SCO3967 (Conserved hypothetical membrane protein) in Streptomyces coelicolor

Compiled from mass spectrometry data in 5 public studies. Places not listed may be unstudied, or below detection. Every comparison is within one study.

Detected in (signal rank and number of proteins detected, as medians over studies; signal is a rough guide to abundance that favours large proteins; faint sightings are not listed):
  cultured cells [rank 500 of 1900 (4 studies, 58 to 1100)]

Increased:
  wblC deletion vs wild type, both treated with tetracycline, in 70S ribosome fractions from Streptomyces coelicolor A3(2) wblC deletion mutant cells vs 70S ribosome fractions from wild-type Streptomyces coelicolor A3(2) cells: 1.8× (n=4)

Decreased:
  M1152 vs M145 at 33 h after inoculation, in mycelium of Streptomyces coelicolor M1152 from batch fermentations vs mycelium of Streptomyces coelicolor M145 from batch fermentations: 4× (n=3)
  strain 2H1A vs wild type, in Streptomyces coelicolor colonies grown on SFM agar: 1.7× (n=3)